Arabidopsis thaliana FRO2 – Ferric reduction oxidase 2

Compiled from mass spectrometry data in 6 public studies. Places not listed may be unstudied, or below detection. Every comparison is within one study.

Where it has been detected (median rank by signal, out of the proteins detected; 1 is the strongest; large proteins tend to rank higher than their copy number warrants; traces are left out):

• root  no. 2900 of 6200 (2 studies, 2700 to 3100)

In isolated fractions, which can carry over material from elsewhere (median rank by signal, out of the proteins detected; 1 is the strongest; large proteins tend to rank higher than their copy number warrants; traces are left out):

• root, plasma membrane  no. 240 of 4800 (1 study)

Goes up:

• roots of 11-day-old Arabidopsis thaliana seedlings; 10 mM KNO3 vs 1 mM KNO3, in Col-0 wild type: 4.1x (n=4)
• seeds of Arabidopsis thaliana accession Cvi-0 vs seeds of Arabidopsis thaliana accession Col-0; Cvi-0 vs Col-0, imbibed seeds, polysomal fraction: quantified only in Cvi IM poly (n=3)

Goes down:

• seeds of Arabidopsis thaliana accession Col-0; imbibed (48 h) vs freshly harvested seeds, polysomal fraction: quantified only in Col FH poly (n=3)

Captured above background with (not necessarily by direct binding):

• streptavidin pull-downs from 7-day-old Arabidopsis thaliana seedlings expressing TurboID-Venus-ROP6 vs streptavidin pull-downs from 7-day-old Arabidopsis thaliana seedlings expressing TurboID-YFP; TurboID-ROP6 pull-down vs TurboID-YFP alone, both mock-treated: quantified only in ROP6 mock (n=3)